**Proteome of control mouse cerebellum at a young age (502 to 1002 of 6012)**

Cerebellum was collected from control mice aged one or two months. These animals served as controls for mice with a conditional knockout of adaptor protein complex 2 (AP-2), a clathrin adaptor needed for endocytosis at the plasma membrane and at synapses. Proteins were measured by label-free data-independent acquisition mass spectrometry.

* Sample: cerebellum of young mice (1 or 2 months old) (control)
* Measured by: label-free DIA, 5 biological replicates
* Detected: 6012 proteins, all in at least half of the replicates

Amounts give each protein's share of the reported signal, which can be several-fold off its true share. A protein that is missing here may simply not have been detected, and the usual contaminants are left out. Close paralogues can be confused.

{"symbol": "Rpl11", "share (ppm)": 320}
{"symbol": "Cntnap1", "share (ppm)": 320}
{"symbol": "Slc2a1", "share (ppm)": 320}
{"symbol": "Rpsa", "share (ppm)": 320}
{"symbol": "Tomm70", "share (ppm)": 320}
{"symbol": "Pacsin1", "share (ppm)": 320}
{"symbol": "Cfl2", "share (ppm)": 320}
{"symbol": "Chchd2", "share (ppm)": 320}
{"symbol": "Rpl35a", "share (ppm)": 320}
{"symbol": "Ppib", "share (ppm)": 320}
{"symbol": "Rpl10a", "share (ppm)": 320}
{"symbol": "Ndufs3", "share (ppm)": 310}
{"symbol": "Fabp5", "share (ppm)": 310}
{"symbol": "Atp6v1h", "share (ppm)": 310}
{"symbol": "Hspa4", "share (ppm)": 310}
{"symbol": "Eftud2", "share (ppm)": 310}
{"symbol": "Hmgb1", "share (ppm)": 310}
{"symbol": "Uqcrh", "share (ppm)": 310}
{"symbol": "Pfas", "share (ppm)": 310}
{"symbol": "Plec", "share (ppm)": 310}
{"symbol": "Adam22", "share (ppm)": 310}
{"symbol": "Rab10", "share (ppm)": 310}
{"symbol": "Rpl38", "share (ppm)": 310}
{"symbol": "Actr2", "share (ppm)": 310}
{"symbol": "Ap1b1", "share (ppm)": 310}
{"symbol": "Mpp2", "share (ppm)": 310}
{"symbol": "Nono", "share (ppm)": 310}
{"symbol": "Psma7", "share (ppm)": 300}
{"symbol": "Rps15a", "share (ppm)": 300}
{"symbol": "Hspa12a", "share (ppm)": 300}
{"symbol": "Nptx1", "share (ppm)": 300}
{"symbol": "Mfn2", "share (ppm)": 300}
{"symbol": "Nipsnap2", "share (ppm)": 300}
{"symbol": "Ppp3r1", "share (ppm)": 300}
{"symbol": "Aqp4", "share (ppm)": 300}
{"symbol": "Rph3a", "share (ppm)": 300}
{"symbol": "Pals2", "share (ppm)": 300}
{"symbol": "Psma3", "share (ppm)": 300}
{"symbol": "Spart", "share (ppm)": 300}
{"symbol": "Cct5", "share (ppm)": 300}
{"symbol": "Ctbp1", "share (ppm)": 300}
{"symbol": "Scrn1", "share (ppm)": 300}
{"symbol": "Ank1", "share (ppm)": 300}
{"symbol": "Phb1", "share (ppm)": 300}
{"symbol": "Akr1b1", "share (ppm)": 300}
{"symbol": "Wars1", "share (ppm)": 300}
{"symbol": "Mapre3", "share (ppm)": 300}
{"symbol": "Rpl7", "share (ppm)": 290}
{"symbol": "Prkcsh", "share (ppm)": 290}
{"symbol": "Eif2s1", "share (ppm)": 290}
{"symbol": "Coro2b", "share (ppm)": 290}
{"symbol": "Ahsa1", "share (ppm)": 290}
{"symbol": "Add3", "share (ppm)": 290}
{"symbol": "Mgst3", "share (ppm)": 290}
{"symbol": "Atp6v1c1", "share (ppm)": 290}
{"symbol": "Capzb", "share (ppm)": 290}
{"symbol": "Ddost", "share (ppm)": 290}
{"symbol": "Ppm1h", "share (ppm)": 290}
{"symbol": "Sh3glb2", "share (ppm)": 290}
{"symbol": "Ndufa6", "share (ppm)": 290}
{"symbol": "Ola1", "share (ppm)": 290}
{"symbol": "Ilf2", "share (ppm)": 280}
{"symbol": "Api5", "share (ppm)": 280}
{"symbol": "Tf", "share (ppm)": 280}
{"symbol": "Bdh1", "share (ppm)": 280}
{"symbol": "Gsto1", "share (ppm)": 280}
{"symbol": "Epb41l1", "share (ppm)": 280}
{"symbol": "Hibch", "share (ppm)": 280}
{"symbol": "Fscn1", "share (ppm)": 280}
{"symbol": "C1qbp", "share (ppm)": 280}
{"symbol": "Ndrg3", "share (ppm)": 280}
{"symbol": "Aldh1a1", "share (ppm)": 280}
{"symbol": "Napb", "share (ppm)": 280}
{"symbol": "Dpysl5", "share (ppm)": 280}
{"symbol": "Tmed10", "share (ppm)": 280}
{"symbol": "Ncl", "share (ppm)": 280}
{"symbol": "Map1b", "share (ppm)": 280}
{"symbol": "Phpt1", "share (ppm)": 280}
{"symbol": "Skp1", "share (ppm)": 280}
{"symbol": "Crip2", "share (ppm)": 280}
{"symbol": "Rpl12", "share (ppm)": 270}
{"symbol": "Rps27a", "share (ppm)": 270}
{"symbol": "Sarnp", "share (ppm)": 270}
{"symbol": "Nap1l4", "share (ppm)": 270}
{"symbol": "Bcat1", "share (ppm)": 270}
{"symbol": "Ndufa12", "share (ppm)": 270}
{"symbol": "Eif4b", "share (ppm)": 270}
{"symbol": "Septin6", "share (ppm)": 270}
{"symbol": "Rps29", "share (ppm)": 270}
{"symbol": "Tecr", "share (ppm)": 270}
{"symbol": "Ncdn", "share (ppm)": 270}
{"symbol": "Hnrnpl", "share (ppm)": 270}
{"symbol": "Get3", "share (ppm)": 270}
{"symbol": "Ndufb7", "share (ppm)": 270}
{"symbol": "Pdk2", "share (ppm)": 270}
{"symbol": "Lmnb2", "share (ppm)": 270}
{"symbol": "Wdr7", "share (ppm)": 270}
{"symbol": "Blvra", "share (ppm)": 270}
{"symbol": "Arpc5", "share (ppm)": 270}
{"symbol": "Ywhaq", "share (ppm)": 270}
{"symbol": "Gng13", "share (ppm)": 260}
{"symbol": "Maoa", "share (ppm)": 260}
{"symbol": "Pcsk1n", "share (ppm)": 260}
{"symbol": "Eif2s3x", "share (ppm)": 260}
{"symbol": "Rab2a", "share (ppm)": 260}
{"symbol": "Ap3b2", "share (ppm)": 260}
{"symbol": "Isoc2a", "share (ppm)": 260}
{"symbol": "Cotl1", "share (ppm)": 260}
{"symbol": "Vcan", "share (ppm)": 260}
{"symbol": "Dctn2", "share (ppm)": 250}
{"symbol": "Bcas1", "share (ppm)": 250}
{"symbol": "Actr3", "share (ppm)": 250}
{"symbol": "Ndufb6", "share (ppm)": 250}
{"symbol": "Gnb2", "share (ppm)": 250}
{"symbol": "Cacna2d2", "share (ppm)": 250}
{"symbol": "Rab5c", "share (ppm)": 250}
{"symbol": "Blmh", "share (ppm)": 250}
{"symbol": "Hdhd2", "share (ppm)": 250}
{"symbol": "Hprt1", "share (ppm)": 250}
{"symbol": "Scamp1", "share (ppm)": 250}
{"symbol": "Ddx6", "share (ppm)": 250}
{"symbol": "Prpf19", "share (ppm)": 250}
{"symbol": "Cab39", "share (ppm)": 250}
{"symbol": "Rpl10", "share (ppm)": 250}
{"symbol": "Acot2", "share (ppm)": 250}
{"symbol": "Decr1", "share (ppm)": 250}
{"symbol": "Bpnt1", "share (ppm)": 250}
{"symbol": "Actr1a", "share (ppm)": 250}
{"symbol": "Cct4", "share (ppm)": 250}
{"symbol": "Gdpd1", "share (ppm)": 250}
{"symbol": "Oxr1", "share (ppm)": 240}
{"symbol": "Elavl1", "share (ppm)": 240}
{"symbol": "Cryab", "share (ppm)": 240}
{"symbol": "Snrpd3", "share (ppm)": 240}
{"symbol": "Lgi1", "share (ppm)": 240}
{"symbol": "Hapln1", "share (ppm)": 240}
{"symbol": "Ndufs7", "share (ppm)": 240}
{"symbol": "Ppp1cb", "share (ppm)": 240}
{"symbol": "Dync1i1", "share (ppm)": 240}
{"symbol": "Rpl4", "share (ppm)": 240}
{"symbol": "Gna13", "share (ppm)": 240}
{"symbol": "Ube2i", "share (ppm)": 240}
{"symbol": "Snrpf", "share (ppm)": 240}
{"symbol": "Grhpr", "share (ppm)": 240}
{"symbol": "Iars2", "share (ppm)": 240}
{"symbol": "Rpn1", "share (ppm)": 240}
{"symbol": "Elavl3", "share (ppm)": 240}
{"symbol": "Pcp2", "share (ppm)": 240}
{"symbol": "Rtcb", "share (ppm)": 240}
{"symbol": "Ddah1", "share (ppm)": 240}
{"symbol": "Ddx1", "share (ppm)": 230}
{"symbol": "Agk", "share (ppm)": 230}
{"symbol": "Praf2", "share (ppm)": 230}
{"symbol": "Hint2", "share (ppm)": 230}
{"symbol": "Dbnl", "share (ppm)": 230}
{"symbol": "Rps19", "share (ppm)": 230}
{"symbol": "Dnaja2", "share (ppm)": 230}
{"symbol": "Pcca", "share (ppm)": 230}
{"symbol": "Rhot1", "share (ppm)": 230}
{"symbol": "Mag", "share (ppm)": 230}
{"symbol": "Ndufs6", "share (ppm)": 230}
{"symbol": "Opa1", "share (ppm)": 230}
{"symbol": "Strn4", "share (ppm)": 230}
{"symbol": "Sars1", "share (ppm)": 230}
{"symbol": "Maob", "share (ppm)": 230}
{"symbol": "Lxn", "share (ppm)": 230}
{"symbol": "Tmpo", "share (ppm)": 230}
{"symbol": "Bsg", "share (ppm)": 230}
{"symbol": "Septin5", "share (ppm)": 230}
{"symbol": "Clic4", "share (ppm)": 230}
{"symbol": "Snta1", "share (ppm)": 230}
{"symbol": "Ywhab", "share (ppm)": 230}
{"symbol": "Napa", "share (ppm)": 230}
{"symbol": "Ddx3x", "share (ppm)": 230}
{"symbol": "Kif5c", "share (ppm)": 230}
{"symbol": "Echdc1", "share (ppm)": 230}
{"symbol": "Ddx17", "share (ppm)": 230}
{"symbol": "Dao", "share (ppm)": 230}
{"symbol": "Raly", "share (ppm)": 230}
{"symbol": "Dync1li1", "share (ppm)": 230}
{"symbol": "Twf1", "share (ppm)": 220}
{"symbol": "Acaa1a", "share (ppm)": 220}
{"symbol": "Myl12b", "share (ppm)": 220}
{"symbol": "Iqsec2", "share (ppm)": 220}
{"symbol": "Them4", "share (ppm)": 220}
{"symbol": "Vat1l", "share (ppm)": 220}
{"symbol": "Mink1", "share (ppm)": 220}
{"symbol": "Xpo1", "share (ppm)": 220}
{"symbol": "Acot13", "share (ppm)": 220}
{"symbol": "Timm9", "share (ppm)": 220}
{"symbol": "Eef1g", "share (ppm)": 220}
{"symbol": "Tmod2", "share (ppm)": 220}
{"symbol": "Map1lc3a", "share (ppm)": 220}
{"symbol": "Pfdn2", "share (ppm)": 220}
{"symbol": "Gnb4", "share (ppm)": 220}
{"symbol": "Lrrc59", "share (ppm)": 220}
{"symbol": "Rab18", "share (ppm)": 220}
{"symbol": "Psmb6", "share (ppm)": 220}
{"symbol": "Rtn1", "share (ppm)": 220}
{"symbol": "Pfkp", "share (ppm)": 220}
{"symbol": "Snrpd1", "share (ppm)": 220}
{"symbol": "Lsm4", "share (ppm)": 220}
{"symbol": "Ca4", "share (ppm)": 220}
{"symbol": "Aldh3a2", "share (ppm)": 220}
{"symbol": "Ube2d3", "share (ppm)": 220}
{"symbol": "Ide", "share (ppm)": 220}
{"symbol": "Hsph1", "share (ppm)": 220}
{"symbol": "Ndufb11", "share (ppm)": 220}
{"symbol": "Kpnb1", "share (ppm)": 220}
{"symbol": "Uso1", "share (ppm)": 210}
{"symbol": "Rabif", "share (ppm)": 210}
{"symbol": "Slc25a18", "share (ppm)": 210}
{"symbol": "Nudt3", "share (ppm)": 210}
{"symbol": "Acsl6", "share (ppm)": 210}
{"symbol": "Dlg4", "share (ppm)": 210}
{"symbol": "Dpysl3", "share (ppm)": 210}
{"symbol": "Sae1", "share (ppm)": 210}
{"symbol": "Nell2", "share (ppm)": 210}
{"symbol": "Dynlrb1", "share (ppm)": 210}
{"symbol": "Cct6a", "share (ppm)": 210}
{"symbol": "Prkacb", "share (ppm)": 210}
{"symbol": "Tnc", "share (ppm)": 210}
{"symbol": "Coro1b", "share (ppm)": 210}
{"symbol": "Camk4", "share (ppm)": 210}
{"symbol": "Rpl5", "share (ppm)": 210}
{"symbol": "Snx12", "share (ppm)": 210}
{"symbol": "Dynll2", "share (ppm)": 210}
{"symbol": "Csrp1", "share (ppm)": 210}
{"symbol": "Arhgef33", "share (ppm)": 210}
{"symbol": "Src", "share (ppm)": 210}
{"symbol": "Pafah1b3", "share (ppm)": 210}
{"symbol": "Tceal5", "share (ppm)": 210}
{"symbol": "Tmx3", "share (ppm)": 210}
{"symbol": "Dhx15", "share (ppm)": 210}
{"symbol": "Tomm40", "share (ppm)": 210}
{"symbol": "Dgkz", "share (ppm)": 210}
{"symbol": "Fkbp4", "share (ppm)": 210}
{"symbol": "Snu13", "share (ppm)": 210}
{"symbol": "Dlg1", "share (ppm)": 210}
{"symbol": "Rab3c", "share (ppm)": 210}
{"symbol": "Lgals1", "share (ppm)": 210}
{"symbol": "Tpm1", "share (ppm)": 210}
{"symbol": "Atox1", "share (ppm)": 210}
{"symbol": "Ap1g1", "share (ppm)": 210}
{"symbol": "Lasp1", "share (ppm)": 210}
{"symbol": "Uqcr10", "share (ppm)": 210}
{"symbol": "Acaa2", "share (ppm)": 210}
{"symbol": "Nae1", "share (ppm)": 210}
{"symbol": "Kcnd2", "share (ppm)": 210}
{"symbol": "Ddb1", "share (ppm)": 210}
{"symbol": "Tomm20", "share (ppm)": 200}
{"symbol": "Pgm2l1", "share (ppm)": 200}
{"symbol": "Cap2", "share (ppm)": 200}
{"symbol": "Ntm", "share (ppm)": 200}
{"symbol": "Necap1", "share (ppm)": 200}
{"symbol": "Ttc1", "share (ppm)": 200}
{"symbol": "Sf3b3", "share (ppm)": 200}
{"symbol": "Akr1b8", "share (ppm)": 200}
{"symbol": "Tmem65", "share (ppm)": 200}
{"symbol": "Eif4e", "share (ppm)": 200}
{"symbol": "Serpina3k", "share (ppm)": 200}
{"symbol": "Banf1", "share (ppm)": 200}
{"symbol": "Mapre2", "share (ppm)": 200}
{"symbol": "Copa", "share (ppm)": 200}
{"symbol": "Penk", "share (ppm)": 200}
{"symbol": "Bin1", "share (ppm)": 200}
{"symbol": "Usp14", "share (ppm)": 200}
{"symbol": "Bsn", "share (ppm)": 200}
{"symbol": "Nherf1", "share (ppm)": 200}
{"symbol": "Aars1", "share (ppm)": 200}
{"symbol": "Rpl14", "share (ppm)": 200}
{"symbol": "Ewsr1", "share (ppm)": 200}
{"symbol": "Rnps1", "share (ppm)": 200}
{"symbol": "Ptprz1", "share (ppm)": 200}
{"symbol": "Adprs", "share (ppm)": 200}
{"symbol": "Armc1", "share (ppm)": 200}
{"symbol": "Lap3", "share (ppm)": 200}
{"symbol": "Sccpdh", "share (ppm)": 190}
{"symbol": "Pitpna", "share (ppm)": 190}
{"symbol": "Snd1", "share (ppm)": 190}
{"symbol": "Dctn1", "share (ppm)": 190}
{"symbol": "Hadh", "share (ppm)": 190}
{"symbol": "Acot11", "share (ppm)": 190}
{"symbol": "Kyat3", "share (ppm)": 190}
{"symbol": "Capn2", "share (ppm)": 190}
{"symbol": "Rpl36", "share (ppm)": 190}
{"symbol": "Copb2", "share (ppm)": 190}
{"symbol": "Gdap1l1", "share (ppm)": 190}
{"symbol": "Ahcyl2", "share (ppm)": 190}
{"symbol": "Ppme1", "share (ppm)": 190}
{"symbol": "Dmxl2", "share (ppm)": 190}
{"symbol": "Ndufb10", "share (ppm)": 190}
{"symbol": "Ctnna2", "share (ppm)": 190}
{"symbol": "Cbln1", "share (ppm)": 190}
{"symbol": "Abhd12", "share (ppm)": 190}
{"symbol": "Ubqln1", "share (ppm)": 190}
{"symbol": "Ube2l3", "share (ppm)": 190}
{"symbol": "Ccar2", "share (ppm)": 190}
{"symbol": "Arhgap1", "share (ppm)": 190}
{"symbol": "Srcin1", "share (ppm)": 190}
{"symbol": "Set", "share (ppm)": 190}
{"symbol": "Ppa2", "share (ppm)": 190}
{"symbol": "Gabra6", "share (ppm)": 190}
{"symbol": "Slc32a1", "share (ppm)": 190}
{"symbol": "Add2", "share (ppm)": 190}
{"symbol": "St13", "share (ppm)": 190}
{"symbol": "Nckap1", "share (ppm)": 180}
{"symbol": "Trim28", "share (ppm)": 180}
{"symbol": "Mpp3", "share (ppm)": 180}
{"symbol": "Rps17", "share (ppm)": 180}
{"symbol": "Kif1a", "share (ppm)": 180}
{"symbol": "Thop1", "share (ppm)": 180}
{"symbol": "Pa2g4", "share (ppm)": 180}
{"symbol": "Tbca", "share (ppm)": 180}
{"symbol": "Scamp5", "share (ppm)": 180}
{"symbol": "Rpl27", "share (ppm)": 180}
{"symbol": "Pip4k2a", "share (ppm)": 180}
{"symbol": "Fubp1", "share (ppm)": 180}
{"symbol": "Top1", "share (ppm)": 180}
{"symbol": "Gabarapl2", "share (ppm)": 180}
{"symbol": "Prkar1a", "share (ppm)": 180}
{"symbol": "Aldh9a1", "share (ppm)": 180}
{"symbol": "Epb41l3", "share (ppm)": 180}
{"symbol": "Tpt1", "share (ppm)": 180}
{"symbol": "Adk", "share (ppm)": 180}
{"symbol": "Rpl18a", "share (ppm)": 180}
{"symbol": "Cryzl2", "share (ppm)": 180}
{"symbol": "Mlc1", "share (ppm)": 180}
{"symbol": "Spr", "share (ppm)": 180}
{"symbol": "Aldh5a1", "share (ppm)": 180}
{"symbol": "Echs1", "share (ppm)": 180}
{"symbol": "Mthfd1", "share (ppm)": 180}
{"symbol": "Ctnnb1", "share (ppm)": 180}
{"symbol": "Scg2", "share (ppm)": 180}
{"symbol": "Ppp1r7", "share (ppm)": 180}
{"symbol": "Snx3", "share (ppm)": 180}
{"symbol": "Shank1", "share (ppm)": 180}
{"symbol": "Pitpnb", "share (ppm)": 180}
{"symbol": "Psma6", "share (ppm)": 180}
{"symbol": "Endog", "share (ppm)": 180}
{"symbol": "Naxd", "share (ppm)": 180}
{"symbol": "Shisa6", "share (ppm)": 170}
{"symbol": "Ruvbl2", "share (ppm)": 170}
{"symbol": "Celf1", "share (ppm)": 170}
{"symbol": "Gdap1", "share (ppm)": 170}
{"symbol": "Pdcd6ip", "share (ppm)": 170}
{"symbol": "Myg1", "share (ppm)": 170}
{"symbol": "Pzp", "share (ppm)": 170}
{"symbol": "Vta1", "share (ppm)": 170}
{"symbol": "Kcnc1", "share (ppm)": 170}
{"symbol": "Adcy1", "share (ppm)": 170}
{"symbol": "Ap3d1", "share (ppm)": 170}
{"symbol": "Idh2", "share (ppm)": 170}
{"symbol": "Hagh", "share (ppm)": 170}
{"symbol": "Cdh2", "share (ppm)": 170}
{"symbol": "Arsb", "share (ppm)": 170}
{"symbol": "Ttyh1", "share (ppm)": 170}
{"symbol": "Nampt", "share (ppm)": 170}
{"symbol": "Surf4", "share (ppm)": 170}
{"symbol": "Ndufb2", "share (ppm)": 170}
{"symbol": "Fgf12", "share (ppm)": 170}
{"symbol": "Acadm", "share (ppm)": 170}
{"symbol": "Tuba8", "share (ppm)": 170}
{"symbol": "Cntn2", "share (ppm)": 170}
{"symbol": "Ppid", "share (ppm)": 170}
{"symbol": "Ndufs5", "share (ppm)": 170}
{"symbol": "Abi1", "share (ppm)": 170}
{"symbol": "Plcxd3", "share (ppm)": 170}
{"symbol": "Ehd3", "share (ppm)": 170}
{"symbol": "Grm1", "share (ppm)": 170}
{"symbol": "Kiaa0513", "share (ppm)": 170}
{"symbol": "Mif", "share (ppm)": 170}
{"symbol": "Prkar2a", "share (ppm)": 170}
{"symbol": "Me1", "share (ppm)": 170}
{"symbol": "Ranbp1", "share (ppm)": 170}
{"symbol": "Pfdn6", "share (ppm)": 170}
{"symbol": "Btf3l4", "share (ppm)": 170}
{"symbol": "Prune1", "share (ppm)": 170}
{"symbol": "Tpd52l2", "share (ppm)": 170}
{"symbol": "Abhd16a", "share (ppm)": 160}
{"symbol": "Elavl4", "share (ppm)": 160}
{"symbol": "Pcbp3", "share (ppm)": 160}
{"symbol": "Timm8a1", "share (ppm)": 160}
{"symbol": "Hmgcl", "share (ppm)": 160}
{"symbol": "Gps1", "share (ppm)": 160}
{"symbol": "Ablim1", "share (ppm)": 160}
{"symbol": "Dbn1", "share (ppm)": 160}
{"symbol": "Prkcb", "share (ppm)": 160}
{"symbol": "Ube2m", "share (ppm)": 160}
{"symbol": "Psme1", "share (ppm)": 160}
{"symbol": "Hsd17b10", "share (ppm)": 160}
{"symbol": "Cops2", "share (ppm)": 160}
{"symbol": "Cask", "share (ppm)": 160}
{"symbol": "Npm1", "share (ppm)": 160}
{"symbol": "Map2", "share (ppm)": 160}
{"symbol": "Ca7", "share (ppm)": 160}
{"symbol": "Capns1", "share (ppm)": 160}
{"symbol": "Map1lc3b", "share (ppm)": 160}
{"symbol": "Rps26", "share (ppm)": 160}
{"symbol": "Ubxn2b", "share (ppm)": 160}
{"symbol": "Rogdi", "share (ppm)": 160}
{"symbol": "Cct7", "share (ppm)": 160}
{"symbol": "Rab35", "share (ppm)": 160}
{"symbol": "Gprc5b", "share (ppm)": 160}
{"symbol": "Aak1", "share (ppm)": 160}
{"symbol": "Slc8a2", "share (ppm)": 160}
{"symbol": "Sgta", "share (ppm)": 160}
{"symbol": "Lancl2", "share (ppm)": 160}
{"symbol": "Slc6a9", "share (ppm)": 160}
{"symbol": "Ak3", "share (ppm)": 160}
{"symbol": "Tardbp", "share (ppm)": 160}
{"symbol": "Cstb", "share (ppm)": 160}
{"symbol": "Inpp4a", "share (ppm)": 160}
{"symbol": "Rpl31", "share (ppm)": 160}
{"symbol": "Gnaq", "share (ppm)": 160}
{"symbol": "Pak2", "share (ppm)": 160}
{"symbol": "Prmt5", "share (ppm)": 160}
{"symbol": "Plcb3", "share (ppm)": 160}
{"symbol": "Slc2a3", "share (ppm)": 160}
{"symbol": "Ak1", "share (ppm)": 160}
{"symbol": "Eif4a3", "share (ppm)": 160}
{"symbol": "Cntnap2", "share (ppm)": 160}
{"symbol": "Ncald", "share (ppm)": 160}
{"symbol": "Nsfl1c", "share (ppm)": 160}
{"symbol": "Rhog", "share (ppm)": 160}
{"symbol": "Chd4", "share (ppm)": 160}
{"symbol": "Rbm14", "share (ppm)": 160}
{"symbol": "Ppp3cb", "share (ppm)": 160}
{"symbol": "Snx1", "share (ppm)": 160}
{"symbol": "Nceh1", "share (ppm)": 160}
{"symbol": "Hars1", "share (ppm)": 150}
{"symbol": "Pfkl", "share (ppm)": 150}
{"symbol": "Nrcam", "share (ppm)": 150}
{"symbol": "Prxl2b", "share (ppm)": 150}
{"symbol": "Aimp1", "share (ppm)": 150}
{"symbol": "Tln2", "share (ppm)": 150}
{"symbol": "G3bp2", "share (ppm)": 150}
{"symbol": "Ssb", "share (ppm)": 150}
{"symbol": "Crkl", "share (ppm)": 150}
{"symbol": "Mpp1", "share (ppm)": 150}
{"symbol": "Cbx1", "share (ppm)": 150}
{"symbol": "Pdia4", "share (ppm)": 150}
{"symbol": "Rab1b", "share (ppm)": 150}
{"symbol": "Llgl1", "share (ppm)": 150}
{"symbol": "Cap1", "share (ppm)": 150}
{"symbol": "Psmb4", "share (ppm)": 150}
{"symbol": "Gja1", "share (ppm)": 150}
{"symbol": "Ppm1a", "share (ppm)": 150}
{"symbol": "Atic", "share (ppm)": 150}
{"symbol": "Gria4", "share (ppm)": 150}
{"symbol": "Vps29", "share (ppm)": 150}
{"symbol": "Ndrg1", "share (ppm)": 150}
{"symbol": "Gsk3b", "share (ppm)": 150}
{"symbol": "Ggt7", "share (ppm)": 150}
{"symbol": "Hyou1", "share (ppm)": 150}
{"symbol": "Slc27a4", "share (ppm)": 150}
{"symbol": "Chmp2a", "share (ppm)": 150}
{"symbol": "Puf60", "share (ppm)": 150}
{"symbol": "Pycr3", "share (ppm)": 150}
{"symbol": "Nfu1", "share (ppm)": 150}
{"symbol": "Cat", "share (ppm)": 150}
{"symbol": "Idh1", "share (ppm)": 150}
{"symbol": "Dctn3", "share (ppm)": 150}
{"symbol": "Ppp2r5e", "share (ppm)": 150}
{"symbol": "Rpl32", "share (ppm)": 150}
{"symbol": "Kctd12", "share (ppm)": 150}
{"symbol": "Lrp1", "share (ppm)": 150}
{"symbol": "Septin2", "share (ppm)": 150}
{"symbol": "Cul3", "share (ppm)": 150}
{"symbol": "Rtn4", "share (ppm)": 150}
{"symbol": "Macroh2a2", "share (ppm)": 150}
{"symbol": "Negr1", "share (ppm)": 150}
{"symbol": "Stmn1", "share (ppm)": 150}
{"symbol": "Eif4a1", "share (ppm)": 150}
{"symbol": "Pcmt1", "share (ppm)": 150}
{"symbol": "Rab6a", "share (ppm)": 150}
{"symbol": "Lamc1", "share (ppm)": 150}
{"symbol": "Dstn", "share (ppm)": 150}
{"symbol": "Psmd5", "share (ppm)": 150}
{"symbol": "Cd81", "share (ppm)": 150}
{"symbol": "Ndrg4", "share (ppm)": 150}
{"symbol": "Rplp0", "share (ppm)": 150}
{"symbol": "Wdr13", "share (ppm)": 150}
{"symbol": "Dhrs4", "share (ppm)": 150}
{"symbol": "Smu1", "share (ppm)": 150}
{"symbol": "Pip5k1c", "share (ppm)": 140}
{"symbol": "Tmem11", "share (ppm)": 140}
{"symbol": "Gpd1l", "share (ppm)": 140}
{"symbol": "Rps11", "share (ppm)": 140}
{"symbol": "Nt5c", "share (ppm)": 140}
{"symbol": "Sec22b", "share (ppm)": 140}
{"symbol": "Bub3", "share (ppm)": 140}
{"symbol": "Tmco1", "share (ppm)": 140}
{"symbol": "Aco1", "share (ppm)": 140}
{"symbol": "Snrpb/Snrpn", "share (ppm)": 140}
{"symbol": "Srrt", "share (ppm)": 140}
{"symbol": "Atp8a1", "share (ppm)": 140}
{"symbol": "Mapk3", "share (ppm)": 140}
{"symbol": "Plcb1", "share (ppm)": 140}
{"symbol": "Mat2b", "share (ppm)": 140}
{"symbol": "Rplp2", "share (ppm)": 140}